At3g02880 (Probable inactive receptor kinase At3g02880) in Arabidopsis thaliana

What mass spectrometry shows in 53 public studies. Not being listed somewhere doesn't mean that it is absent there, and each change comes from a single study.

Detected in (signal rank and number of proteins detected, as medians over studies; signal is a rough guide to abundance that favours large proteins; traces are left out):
root: no. 430 of 4800 (7 studies, 150 to 1100)
cell suspension culture: no. 540 of 4800 (1 study)
leaf epidermis (Arabidopsis thaliana with Fusarium graminearum): no. 530 of 3600 (1 study)
leaf epidermis: no. 650 of 3700 (1 study)
leaf trichomes: no. 380 of 940 (1 study)
cultured cells: no. 910 of 3500 (3 studies, 330 to 920)
shoot: no. 1100 of 4400 (5 studies, 760 to 2200)
whole plant: no. 1500 of 4600 (5 studies, 850 to 1800)
rosette: no. 1400 of 3800 (3 studies, 1100 to 1800)
seed: no. 2000 of 7800 (1 study)
seedling: no. 1600 of 3900 (14 studies, middle half 1300 to 1900)
leaf: no. 1500 of 3100 (7 studies, 860 to 1900)
embryo: no. 1300 of 1900 (1 study)
dry seed: no. 1800 of 2800 (1 study)

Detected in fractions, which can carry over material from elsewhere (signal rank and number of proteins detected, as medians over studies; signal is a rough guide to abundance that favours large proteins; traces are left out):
cultured cells, clathrin-coated vesicles: no. 51 of 3400 (1 study)
root, plasma membrane: no. 89 of 4800 (1 study)
leaf, lipid droplets: no. 24 of 140 (1 study)
leaf, membranes: no. 440 of 2600 (1 study)
inflorescence, nuclei-enriched extract: no. 650 of 3200 (1 study)
seed, polysomes: no. 1100 of 5300 (1 study)

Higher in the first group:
rosette leaves of hydroponically grown Arabidopsis thaliana Col-0 plants; iron deficiency vs control: 1.8× (n=4)
rosette leaves of hydroponically grown Arabidopsis thaliana Col-0 plants; simultaneous copper and iron deficiency vs control: 2.3× (n=4)
Arabidopsis thaliana Col-0 plants; nitrogen starvation vs control with nitrogen: 1.8× (n=4)
Arabidopsis thaliana plants; nitrogen starvation vs control with nitrogen, in atg8 nine-gene mutant: 1.7× (n=4)

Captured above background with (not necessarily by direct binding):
streptavidin pull-downs from 7-day-old Arabidopsis thaliana seedlings expressing TurboID-Venus-ROP6 vs streptavidin pull-downs from 7-day-old Arabidopsis thaliana seedlings expressing TurboID-YFP; TurboID-ROP6 pull-down vs TurboID-YFP alone, both IAA-treated: 4.3× (n=3)

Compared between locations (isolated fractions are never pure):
Arabidopsis thaliana; purified trichomes vs trichome-depleted leaf: 6.2× higher (n=4)

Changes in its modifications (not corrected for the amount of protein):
K305 ubiquitination (K-ε-GG) (Q9M8T0): 10-day-old Arabidopsis thaliana seedlings; dexamethasone (10 µM, 6 h, VND7 induction) vs mock, in VND7-VP16-GR line: 3.4× lower (n=4)
S618 phosphorylation (Q9M8T0): Arabidopsis thaliana suspension cell cultures; phosphite vs phosphate-starved: 7.4× lower (n=3)
S621 phosphorylation (Q9M8T0): Arabidopsis thaliana suspension cell cultures; phosphite vs phosphate-starved: 2.3× lower (n=3)
S626 phosphorylation (Q9M8T0): Arabidopsis thaliana suspension cell cultures; phosphite vs phosphate-starved: 2.3× lower (n=3)